**Fgf21 knockout versus wild-type mouse white adipose tissue on a high-fat, 5% protein diet**

Fgf21 knockout and wild-type mice were fed a protein-restricted (5% protein) high-fat diet for 10 weeks, and their white adipose tissue proteomes were compared. FGF21 is a hormone, mainly from the liver, that rises with dietary protein restriction and acts on adipose tissue through FGF receptors with the co-receptor beta-Klotho.

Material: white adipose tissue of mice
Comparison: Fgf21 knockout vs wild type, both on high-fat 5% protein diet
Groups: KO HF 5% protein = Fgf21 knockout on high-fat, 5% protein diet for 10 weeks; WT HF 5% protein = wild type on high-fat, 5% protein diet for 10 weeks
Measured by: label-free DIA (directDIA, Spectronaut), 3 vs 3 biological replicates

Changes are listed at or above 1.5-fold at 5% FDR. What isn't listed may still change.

Of 3839 proteins tested, none was higher and 2 lower in “KO HF 5% protein” than in “WT HF 5% protein”.

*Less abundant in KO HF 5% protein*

| gene | protein | fold | q |
| --- | --- | --- | --- |
| Hsd11b1 | 11-beta-hydroxysteroid dehydrogenase 1 | 9.3-fold | 0.004 |
| Ptges | Prostaglandin E synthase | 3.6-fold | 0.01 |

11-beta-hydroxysteroid dehydrogenase 1 regenerates active glucocorticoid within adipose tissue, and prostaglandin E synthase produces prostaglandin E2. Both are lower in the knockout, suggesting that their levels in adipose tissue on this protein-restricted diet depend on FGF21.